## fusA2, Elongation factor G in Rhizobium favelukesii [W6REZ1]

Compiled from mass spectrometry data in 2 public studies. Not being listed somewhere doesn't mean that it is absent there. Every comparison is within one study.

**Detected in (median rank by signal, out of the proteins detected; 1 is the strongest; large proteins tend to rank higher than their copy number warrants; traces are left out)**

- cultured cells	rank 40 of 3300 (1 study)

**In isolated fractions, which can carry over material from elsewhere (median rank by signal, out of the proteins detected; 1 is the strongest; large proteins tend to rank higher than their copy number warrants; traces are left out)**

- cultured cells, membranes	rank 12 of 2800 (1 study)
- cultured cells, cytosol	rank 15 of 1800 (1 study)
- cultured cells, culture medium	rank 160 of 1000 (1 study)